SORCS2, VPS10 domain-containing receptor SorCS2, Homo sapiens

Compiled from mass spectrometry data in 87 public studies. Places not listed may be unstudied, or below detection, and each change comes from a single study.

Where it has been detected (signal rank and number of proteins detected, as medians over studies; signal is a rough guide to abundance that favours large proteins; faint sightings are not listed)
cerebrospinal fluid [rank 410 of 1300 (5 studies, 190 to 950)]
urine [rank 750 of 2500 (2 studies, 350 to 1100)]
A-498 cells [rank 1700 of 7400 (1 study)]
prefrontal cortex [rank 1900 of 8500 (1 study)]
TT cells [rank 1900 of 8100 (1 study)]
white matter [rank 1900 of 6900 (1 study)]
D283 Med cells [rank 2700 of 9600 (1 study)]
hippocampal graft (Homo sapiens with Mus musculus) [rank 2400 of 7600 (1 study)]
MDA-MB-231 cells [rank 2300 of 6600 (9 studies, middle half 1400 to 2900)]
olfactory bulb [rank 1700 of 3300 (1 study)]
OVSAHO cells [rank 2100 of 5000 (1 study)]
NCI-H660 cells [rank 3000 of 9500 (1 study)]
Hs 578T cells [rank 2500 of 5600 (2 studies, 1900 to 3000)]
iPSC-derived cardioids [rank 2200 of 4600 (1 study)]
retinal pigment epithelium [rank 2800 of 7100 (1 study)]
brain organoids (Homo sapiens with Oropouche virus) [rank 2600 of 5200 (1 study)]
ARPE-19 cells [rank 3200 of 8300 (1 study)]
midbrain organoids [rank 2900 of 6300 (1 study)]
iPSC-derived neurons [rank 3200 of 7400 (4 studies, 2500 to 4800)]
cerebral organoids [rank 3100 of 6800 (3 studies, 1700 to 3900)]
SK-OV-3 cells [rank 2700 of 4800 (1 study)]
iPSC-derived astrocytes [rank 3200 of 6800 (2 studies, 2400 to 4000)]
iPSC-derived cortical neurons [rank 2900 of 5500 (2 studies, 2700 to 3100)]
differentiated neural progenitor cells [rank 3000 of 5900 (1 study)]
Purkinje cells [rank 2300 of 3400 (1 study)]
substantia nigra [rank 3000 of 5200 (1 study)]
hippocampus [rank 3000 of 4800 (1 study)]
iPSC-derived retinal pigment epithelium [rank 3800 of 7600 (1 study)]
cerebral cortex [rank 3500 of 6100 (2 studies, 3300 to 3700)]
induced neurons [rank 3900 of 7600 (3 studies, 3400 to 4000)]
temporal cortex [rank 2900 of 4300 (1 study)]
BT-549 cells [rank 3500 of 5900 (2 studies, 2400 to 4600)]
BT-474 cells [rank 3200 of 4800 (1 study)]
entorhinal cortex [rank 3300 of 4800 (1 study)]
iPSC-derived neural cells [rank 4400 of 8300 (1 study)]
mesenchymal stem cells [rank 3800 of 6300 (1 study)]
RD cells [rank 4400 of 7700 (2 studies, 2800 to 6100)]
medulloblastoma [rank 4600 of 8200 (1 study)]
medulloblastoma tumor [rank 4600 of 8300 (1 study)]
skin fibroblasts [rank 4500 of 7300 (2 studies, 3100 to 5800)]
ovarian tumor [rank 5000 of 8900 (1 study)]
Huh7 cells (Homo sapiens with MERS coronavirus) [rank 4400 of 6900 (1 study)]
Huh7 cells [rank 4900 of 8300 (2 studies, 4200 to 5600)]
HUVEC [rank 4300 of 6500 (1 study)]
PSN1 cells [rank 5300 of 8900 (1 study)]
head and neck squamous cell carcinoma tumor [rank 6300 of 9200 (1 study)]
LS180 cells [rank 7500 of 11000 (1 study)]

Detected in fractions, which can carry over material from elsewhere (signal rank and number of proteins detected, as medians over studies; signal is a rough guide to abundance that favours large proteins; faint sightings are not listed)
retinal pigment epithelium, mitochondria-enriched fraction [rank 390 of 4100 (1 study)]
cerebrospinal fluid, bead-enriched fraction [rank 280 of 1500 (1 study)]
cerebral cortex, synaptoneurosomes [rank 1100 of 5400 (1 study)]
angular gyrus, sarkosyl-insoluble fraction [rank 1400 of 7500 (1 study)]

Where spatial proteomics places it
plasma membrane [iNeurons]

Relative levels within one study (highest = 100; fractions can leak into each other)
thyroid cancer cells 100, bone cancer cell lines 3
HCC1187 cells 100, HCC1937 cells 22, HCC1954 cells 22, BT-549 cells 17, down to SK-BR-3 cells 12
MDA-MB-231 cells 100, HCC1937 cells 23, MDA-MB-468 cells 18, BT-549 cells 18, down to MDA-MB-453 cells 14
TT cells 100, COR-L24 cells 7, SU.86.86 cells 1
OVSAHO cells 100, IGROV1 cells 19, SK-OV-3 cells 15
fractions of MDA-MB-231 cells: large extracellular vesicles 100, motile vesicles 83, blebbisomes 76, small extracellular vesicles 42

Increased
gefitinib (48 h) vs untreated, both with BCL6 siRNA [human A431 epidermoid carcinoma cells]: 1.4× (n=3)
day 25 vs day 0 of differentiation [human cerebral organoids derived from stem cells]: 2.3× (n=4)
day 43 vs day 0 of differentiation [human cerebral organoids derived from stem cells]: 2.1× (n=4)
day 70 vs day 0 of differentiation [human cerebral organoids derived from stem cells]: 2.1× (n=4)
day 120 vs day 0 of differentiation [human cerebral organoids derived from stem cells]: 1.9× (n=4)
STM METTL3 inhibitor vs DMSO [cultured human cells]: 1.4× (n=4)
30 days of differentiation vs undifferentiated stem cells [human neocortex-derived neuroepithelial stem cell cultures]: 7.3× (n=3)
60 days of differentiation vs undifferentiated stem cells [human neocortex-derived neuroepithelial stem cell cultures]: 12× (n=3)
90 days of differentiation vs undifferentiated stem cells [human neocortex-derived neuroepithelial stem cell cultures]: 10× (n=3)
120 days of differentiation vs undifferentiated stem cells [human neocortex-derived neuroepithelial stem cell cultures]: 2.8× (n=2)
embryoid body differentiation vs undifferentiated stem cells [embryoid bodies differentiated from human H9 embryonic stem cells vs human H9 embryonic stem cells]: 1.8× (n=3)
embryoid body differentiation vs undifferentiated stem cells [embryoid bodies differentiated from human HS980 embryonic stem cells vs human HS980 embryonic stem cells]: 1.4× (n=3)
day 1 vs day 0 of neuronal differentiation [H9 human embryonic stem cells differentiating into induced neurons by NGN2 induction]: 1.7× (n=2)
day 2 vs day 0 of neuronal differentiation [H9 human embryonic stem cells differentiating into induced neurons by NGN2 induction]: 4.1× (n=2)
day 4 vs day 0 of neuronal differentiation [H9 human embryonic stem cells differentiating into induced neurons by NGN2 induction]: 11× (n=2)
day 6 vs day 0 of neuronal differentiation [H9 human embryonic stem cells differentiating into induced neurons by NGN2 induction]: 13× (n=2); this study has 3 more such comparisons
day 17 of differentiation vs day 0 [human induced pluripotent stem cells differentiated into keratinocytes in culture]: 2.1× (n=5)
day 3 vs day 0 of neuronal induction, 2D culture [human ReNcell neural stem cells differentiated into neurons]: 2.5× (n=2)
day 8 vs day 0 of neuronal induction, 2D culture [human ReNcell neural stem cells differentiated into neurons]: 3.3× (n=2)
day 18 vs day 0 of neuronal induction, 2D culture [human ReNcell neural stem cells differentiated into neurons]: 2.9× (n=2)
day 3 vs day 0 of neuronal induction, 3D culture [human ReNcell neural stem cells differentiated into neurons]: 1.5× (n=2); this study has 2 more such comparisons
reconditioning with whole blood vs decellularized [tissue-engineered human veins]: 1.3× (n=15)

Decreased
day 7 of differentiation vs day 0 iPSCs [human Ff-I01 iPSCs differentiated into hepatocyte-like cells in 2D culture]: 6.8× (n=3)
day 9 of differentiation vs day 0 iPSCs [human Ff-I01 iPSCs differentiated into hepatocyte-like cells in 2D culture]: 6.8× (n=3)
day 11 of differentiation vs day 0 iPSCs [human Ff-I01 iPSCs differentiated into hepatocyte-like cells in 2D culture]: 4.8× (n=3)
day 17 of differentiation vs day 0 iPSCs [human Ff-I01 iPSCs differentiated into hepatocyte-like cells in 2D culture]: 4.4× (n=2)
day 21 of differentiation vs day 0 iPSCs [human Ff-I01 iPSCs differentiated into hepatocyte-like cells in 2D culture]: 5.5× (n=3)
large cell neuroendocrine carcinoma vs adenocarcinoma [early-stage non-small cell lung cancer tumours]: 1.7× (n=10)
wild-type CXCR4 overexpression vs control [human MDA-MB-231 breast cancer cells]: 2.1× (n=3)
JNJ-64619178 plus indisulam (96 h) vs DMSO [human PSN1 pancreatic cancer cells]: 2.3× (n=8)
STAU1 knockdown vs control [human RD embryonal rhabdomyosarcoma cells]: 6.2× (n=3)
12 h after enzymatic dissociation vs undissociated monolayer [human induced pluripotent stem cell-derived retinal pigment epithelium monolayers]: 1.4× (n=3)
48 h after enzymatic dissociation vs undissociated monolayer [human induced pluripotent stem cell-derived retinal pigment epithelium monolayers]: 1.5× (n=3)

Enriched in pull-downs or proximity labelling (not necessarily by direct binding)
Flag-UBL3 pull-down vs Flag-UBL3 C113/114A mutant pull-down [anti-FLAG pull-downs from human MDA-MB-231 cells]: quantified only in Flag-UBL3 (n=3)

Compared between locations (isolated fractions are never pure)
density fraction 4 (endo-lysosomal-enriched EVs) vs fraction 1 (plasma membrane-enriched EVs) [extracellular vesicles isolated by density gradient from postmortem brain tissue of individuals with Alzheimer's disease]: 1.5× higher (n=8)
KURAMOCHI vs OVSAHO cells [Homo sapiens]: quantified only in OVSAHO (n=6)
MoVes vs small EVs [extracellular vesicles from human MDA-MB-231 breast cancer cells]: 2.1× higher (n=3)